## Uncharacterized protein C23H3.15c (SPAC23H3.15c) in Schizosaccharomyces pombe

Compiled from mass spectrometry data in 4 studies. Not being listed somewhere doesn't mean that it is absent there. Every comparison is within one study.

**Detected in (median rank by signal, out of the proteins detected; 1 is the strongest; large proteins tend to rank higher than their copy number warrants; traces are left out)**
- cultured cells  no. 870 of 2300 (1 study)

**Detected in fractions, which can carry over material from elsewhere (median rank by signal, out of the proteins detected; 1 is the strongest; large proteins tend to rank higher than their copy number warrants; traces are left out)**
- cultured cells, culture medium  no. 240 of 2800 (1 study)

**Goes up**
- Schizosaccharomyces pombe whole-cell lysates | phosphate-free medium for 4 h vs before starvation | 4.1x
- Schizosaccharomyces pombe whole-cell lysates | phosphate-free medium for 8 h vs before starvation | 12x
- Schizosaccharomyces pombe whole-cell lysates | phosphate-free medium for 12 h vs before starvation | 12x
- Schizosaccharomyces pombe whole-cell lysates | phosphate-free medium for 24 h vs before starvation | 11x

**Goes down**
- fission yeast p41-nmt1:slp1 cells grown in EMM | thiamine (4 h, slp1 repression) vs 0 h | 1.6x (n=4)
- fission yeast p41-nmt1:slp1 cells grown in EMM | thiamine (6 h, slp1 repression) vs 0 h | 2.1x (n=4)